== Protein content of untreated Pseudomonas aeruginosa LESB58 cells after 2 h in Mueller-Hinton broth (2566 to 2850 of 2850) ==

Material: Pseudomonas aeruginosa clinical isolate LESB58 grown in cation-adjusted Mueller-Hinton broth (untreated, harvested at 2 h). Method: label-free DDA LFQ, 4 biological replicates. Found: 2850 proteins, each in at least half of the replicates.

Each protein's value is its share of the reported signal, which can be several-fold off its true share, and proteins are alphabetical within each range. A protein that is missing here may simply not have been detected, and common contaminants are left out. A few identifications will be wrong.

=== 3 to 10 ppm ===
symbol,name
alg8,Mannuronan synthase
aph,Aminoglycoside 3'-phosphotransferase
arnD,Probable 4-deoxy-4-formamido-L-arabinose-phosphoundecaprenol deformylase ArnD
creD,Inner membrane protein CreD
csd,Probable cysteine desulfurase
earP,Protein-arginine rhamnosyltransferase
fdnI,"Nitrate-inducible formate dehydrogenase, gamma subunit"
folM,Dihydromonapterin reductase
fruI,phosphoenolpyruvate--protein phosphotransferase
glgP,"Alpha-1,4 glucan phosphorylase"
glmR,GlmR transcriptional regulator
glyA1,Serine hydroxymethyltransferase 1
hldD,ADP-L-glycero-D-manno-heptose-6-epimerase
PA0046,DUF4810 domain-containing protein
PA0249,Probable acetyltransferase
PA0305,Penicillin acylase family protein
PA0358,Phospholipid/glycerol acyltransferase domain-containing protein
PA0536,TPM domain-containing protein
PA0553,Uncharacterized protein
PA0563,DUF805 domain-containing protein
PA0670,UmuC domain-containing protein
PA0735,DUF4824 family protein
PA0861,EAL domain-containing protein
PA0876,Probable transcriptional regulator
PA1089,phosphoserine phosphatase
PA1117,Uncharacterized protein
PA1141,Probable transcriptional regulator
PA1398,Lipoprotein
PA1513,Urate oxidase N-terminal domain-containing protein
PA1604,Uncharacterized protein
PA1676,Transmembrane protein
PA1760,Probable transcriptional regulator
PA2176,NAD-dependent epimerase
PA2270,Probable transcriptional regulator
PA2393,Probable dipeptidase
PA2407,High-affinity zinc uptake system protein ZnuA
PA2412,MbtH-like domain-containing protein
PA2433,Secreted protein
PA2452,Enterochelin esterase N-terminal domain-containing protein
PA2481,Cytochrome c domain-containing protein
PA2482,Probable cytochrome c
PA2543,Translocation and assembly module subunit TamA
PA2549,TerC family protein
PA2580,NADPH:quinone oxidoreductase MdaB
PA2607,Sulfurtransferase complex subunit TusB
PA2668,Uncharacterized protein
PA2720,Uncharacterized protein
PA2735,site-specific DNA-methyltransferase (adenine-specific)
PA2811,Transport permease protein
PA2816,Uncharacterized protein
PA2868,Terminase
PA2894,Translation initiation factor 2
PA2899,Probable transcriptional regulator
PA3054,Peptidase M14 domain-containing protein
PA3087,Calcineurin-like phosphoesterase domain-containing protein
PA3430,Putative aldolase class 2 protein PA3430
PA3526,Probable outer membrane protein
PA3661,Lipoprotein
PA3682,Isocitrate lyase/phosphoenolpyruvate mutase family protein
PA3689,Probable transcriptional regulator
PA3717,Peptidyl-prolyl cis-trans isomerase
PA3739,Probable sodium/hydrogen antiporter
PA3761,N-Acetyl-D-Glucosamine phosphotransferase system transporter
PA3826,RDD domain-containing protein
PA3969,Metallo-beta-lactamase domain-containing protein
PA4340,Lipid/polyisoprenoid-binding YceI-like domain-containing protein
PA4518,VOC domain-containing protein
PA4843,diguanylate cyclase
PA4902,Probable transcriptional regulator
PA5115,Methyltransferase domain-containing protein
PA5137,Solute-binding protein family 3/N-terminal domain-containing protein
PA5154,Probable permease of ABC transporter
PA5195,Heat shock protein 15
PA5370,Probable major facilitator superfamily (MFS) transporter
PA5456,Glycosyltransferase
pchC,Pyochelin biosynthetic protein PchC
phnA,"Anthranilate synthase component 1, pyocyanine specific"
phoB,Phosphate regulon transcriptional regulatory protein PhoB
phzA2/phzA1,Phenazine biosynthesis protein PhzA2
pitA,L-methionine sulfoximine/L-methionine sulfone acetyltransferase
pprB,Two-component response regulator PprB
pslJ,PslJ
ptrB,"Repressor, PtrB"
pvdD,Pyoverdine synthetase D
rmd,GDP-6-deoxy-D-mannose reductase
roxS,histidine kinase
rtcA,RNA 3'-terminal phosphate cyclase
truD,tRNA pseudouridine synthase D
tse2,Toxin Tse2
tsi2,Immune protein Tsi2
tsi3,Immune protein Tsi3
tsi4,Immune protein Tsi4
UPI000188FCD0,
UPI000188FD32,
UPI0003D5AC24,
vgrG1c,Type VI secretion system spike protein VgrG1c
xerD,Tyrosine recombinase XerD

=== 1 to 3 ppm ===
gene,protein name
alg44,Mannuronan synthase
algA,Alginate biosynthesis protein AlgA
algE,Alginate production protein AlgE
algF,Alginate biosynthesis protein AlgF
algG,Mannuronan C5-epimerase
algI,Probable alginate O-acetylase AlgI
ambA,AmbA
amiE,Aliphatic amidase
csaA,CsaA protein
cspD,Cold shock-like protein CspD
cynR,Transcriptional regulator CynR
cysT,Sulfate transport system permease protein CysT
cysW,Sulfate transport system permease protein CysW
dusB,tRNA-dihydrouridine synthase B
eagT6,Effector EagT6
fiuA,Metal-pseudopaline receptor CntO
flhF,Flagellar biosynthesis protein FlhF
fpvB,Second ferric pyoverdine receptor FpvB
ftsB,Cell division protein FtsB
gluQ,Glutamyl-Q tRNA(Asp) synthetase
hcnA,Hydrogen cyanide synthase subunit HcnA
hcpA,Major exported protein
hemN,Oxygen-independent coproporphyrinogen III oxidase
hmp,Flavohemoprotein
lap,Aminopeptidase
moaA2,"GTP 3',8-cyclase 2"
msuD,Methanesulfonate monooxygenase
nirF,Protein NirF
ntrB,Sensory histidine kinase/phosphatase NtrB
opdC,Histidine porin OpdC
PA0047,Lipoprotein
PA0060,DUF1161 domain-containing protein
PA0062,Lipoprotein
PA0072,Uncharacterized protein
PA0073,Probable ATP-binding component of ABC transporter
PA0089,Type VI secretion system baseplate subunit TssG
PA0097,DUF2169 domain-containing protein
PA0165,Nucleoside-binding outer membrane protein
PA0172,HAMP domain-containing protein
PA0179,Probable two-component response regulator
PA0404,Putative pre-16S rRNA nuclease
PA0556,Lipoprotein
PA0615,Phage protein
PA0622,Probable bacteriophage protein
PA0623,Probable bacteriophage protein
PA0626,Phage tail protein
PA0644,Uncharacterized protein
PA0667,LysM domain-containing protein
PA0736,DUF2157 domain-containing protein
PA0781,TonB-dependent receptor
PA0991,HPt domain-containing protein
PA1007,AI-2E family transporter
PA1023,Probable short-chain dehydrogenase
PA1044,Copper resistance protein D domain-containing protein
PA1066,Probable short-chain dehydrogenase
PA1126,DUF4234 domain-containing protein
PA1166,Dienelactone hydrolase domain-containing protein
PA1301,Probable transmembrane sensor
PA1330,Probable short-chain dehydrogenase
PA1367,PhzF family phenazine biosynthesis protein
PA1395,Lipoprotein
PA1402,O-methyltransferase
PA1418,Probable sodium:solute symport protein
PA1450,TPM domain-containing protein
PA1500,Probable oxidoreductase
PA1558,KANL3/Tex30 alpha/beta hydrolase-like domain-containing protein
PA1657,Type VI secretion system contractile sheath small subunit
PA1666,Type VI secretion system lipoprotein TssJ
PA1667,Type VI secretion system baseplate subunit TssK
PA1668,Type IV / VI secretion system DotU domain-containing protein
PA1730,Circularly permuted ATP-grasp type 2 domain-containing protein
PA1817,SnoaL-like domain-containing protein
PA1819,Arginine/agmatine antiporter
PA1895,Uncharacterized protein
PA1994,Glycolipid-binding domain-containing protein
PA1995,MmcQ/YjbR family DNA-binding protein
PA2010,Probable transcriptional regulator
PA2161,DUF2934 domain-containing protein
PA2205,Lipoprotein
PA2251,XRE family transcriptional regulator
PA2332,Probable transcriptional regulator
PA2406,Periplasmic protein
PA2419,Probable hydrolase
PA2609,Glycosyl transferase family 3 N-terminal domain-containing protein
PA2650,Methyltransferase type 11 domain-containing protein
PA2694,Probable thioredoxin
PA2708,DUF748 domain-containing protein
PA2734,Restriction endonuclease subunit S
PA2751,YihY/virulence factor BrkB family protein
PA2761,Transmembrane protein
PA2778,Peptidase C39-like domain-containing protein
PA2824,histidine kinase
PA2896,"Probable sigma-70 factor, ECF subfamily"
PA2909,Cobalt-precorrin-6A reductase
PA3021,Lysozyme inhibitor LprI-like N-terminal domain-containing protein
PA3069,Uncharacterized protein
PA3073,VWFA domain-containing protein
PA3122,Probable transcriptional regulator
PA3230,N-acetyltransferase
PA3259,Sel1 repeat family protein
PA3304,Uncharacterized protein
PA3335,Class I SAM-dependent methyltransferase
PA3463,UPF0270 protein PA3463
PA3695,Serine aminopeptidase S33 domain-containing protein
PA3727,phospholipase D
PA3730,DUF1449 family protein
PA3789,PepSY domain-containing protein
PA3839,Probable sodium:sulfate symporter
PA3853,Chloramphenicol acetyltransferase
PA3883,Probable short-chain dehydrogenase
PA3888,Probable permease of ABC transporter
PA3962,Uncharacterized protein
PA3985,DUF218 domain-containing protein
PA4048,TIGR02281 family clan AA aspartic protease
PA4291,Beta-ketoadipyl CoA thiolase
PA4319,Stage II sporulation protein M
PA4321,DUF4350 domain-containing protein
PA4338,Acyltransferase 3 domain-containing protein
PA4345,Lipid/polyisoprenoid-binding YceI-like domain-containing protein
PA4354,HTH arsR-type domain-containing protein
PA4359,Ferrous iron transporter FeoA-like domain-containing protein
PA4513,Probable oxidoreductase
PA4622,Probable major facilitator superfamily (MFS) transporter
PA4709,Probable hemin degrading factor
PA4792,GP-PDE domain-containing protein
PA4924,LysM domain-containing protein
PA4989,Probable transcriptional regulator
PA5120,Secreted protein
PA5139,Solute-binding protein family 3/N-terminal domain-containing protein
PA5144,N-acetyltransferase domain-containing protein
PA5150,Probable short-chain dehydrogenase
PA5183,Glycine zipper domain-containing protein
PA5208,TIGR00153 family protein
PA5247,UPF0178 protein PA5247
PA5248,Cytochrome c domain-containing protein
PA5281,Probable hydrolase
PA5314,(S)-ureidoglycine aminohydrolase cupin domain-containing protein
PA5504,D-methionine ABC transporter membrane protein
PA5545,C4-dicarboxylate ABC transporter
pctB,Methyl-accepting chemotaxis protein PctB
phoQ,Two-component sensor PhoQ
pilC,Type IV pilus assembly protein PilC
pilX,Type 4 fimbrial biogenesis protein PilX
pmpM,Multidrug resistance protein PmpM
pmrB,Sensor protein kinase PmrB
pncB1,Nicotinate phosphoribosyltransferase 1
pppA,PppA
pslC,"dTDP-Rha:alpha-D-Gal-diphosphoundecaprenol alpha-1,3-rhamnosyltransferase"
pslH,PslH
ptsH,Phosphocarrier protein HPr
pvdF,phosphoribosylglycinamide formyltransferase 1
pvdJ,PvdJ
pvdO,PvdO
pvdP,PvdP
pvdQ,Acyl-homoserine lactone acylase PvdQ
pvdR,Pyoverdine export membrane fusion protein PvdR
rbsK,Ribokinase
rcsF,Putative S-adenosylmethionine-dependent methyltransferase RcsF
rhlI,Acyl-homoserine-lactone synthase
rluE,Ribosomal large subunit pseudouridine synthase E
tla3,Type VI lipase adapter protein Tla3
UPI00000B5741,
UPI0000E8CF49,
UPI000188FAC3,
UPI000188FCA0,
UPI000188FE58,
UPI000188FE5A,
UPI000188FF0C,
UPI0001890027,
UPI0002CA1FB4,
UPI0003D59687,
UPI0003D5F965,
UPI0003D6056F,
UPI0003D61728,
uraA,Uracil permease
uvrC,UvrABC system protein C
vgrG1b,Type VI secretion system spike protein VgrG1b
wbpA,UDP-N-acetyl-D-glucosamine 6-dehydrogenase
wbpE,UDP-2-acetamido-2-deoxy-3-oxo-D-glucuronate aminotransferase
wspR,diguanylate cyclase
xseA,Exodeoxyribonuclease 7 large subunit

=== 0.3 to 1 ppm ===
gene,name
ansA,L-asparaginase I
nirS,Nitrite reductase
PA0633,Phage tail protein
PA1545,Uncharacterized protein PA1545
PA1809,Inner membrane ABC transporter permease protein YejB
pilB,Type IV pilus assembly ATPase PilB

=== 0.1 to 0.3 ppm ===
symbol,name
nirD,Siroheme decarboxylase NirD subunit